== Putative inositol monophosphatase 3 (CG15743), Drosophila melanogaster [Q9VYF2] ==

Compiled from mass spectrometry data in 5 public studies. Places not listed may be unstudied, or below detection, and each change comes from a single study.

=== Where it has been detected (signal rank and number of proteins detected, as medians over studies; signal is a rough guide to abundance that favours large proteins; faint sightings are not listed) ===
- male accessory gland  no. 440 of 1500 (1 study)
- larva  no. 2300 of 5100 (2 studies, 2000 to 2600)
- prepupa  no. 3400 of 6900 (1 study)

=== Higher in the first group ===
- Fl(2)d knockdown vs lacZ control knockdown [Drosophila S2R+ cells]: quantified only in Fl(2)d knockdown (n=4)

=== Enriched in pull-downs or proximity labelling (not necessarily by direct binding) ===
- Golgi Mgat2-TurboID vs lacZ without TurboID [NeutrAvidin pull-downs of biotinylated proteins from fat body of non-ablated Drosophila melanogaster larvae, sampled at the 0 h time point]: quantified only in Golgi Mgat2-TurboID (n=3)